Title: A0A8V0XHB9 (Ig-like domain-containing protein), Gallus gallus

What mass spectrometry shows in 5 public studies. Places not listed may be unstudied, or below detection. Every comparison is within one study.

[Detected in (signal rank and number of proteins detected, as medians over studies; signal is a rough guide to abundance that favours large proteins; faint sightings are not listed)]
- blood serum — no. 1 of 29 (1 study)
- breast muscle — no. 39 of 400 (1 study)
- egg vitelline membrane — no. 32 of 120 (1 study)
- liver — no. 740 of 5300 (1 study)
- brain — no. 1000 of 6300 (1 study)

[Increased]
- 28 days storage at 20°C vs 28 days at 4°C, in vitelline membrane of eggs from laying hens: 2.6x (n=6)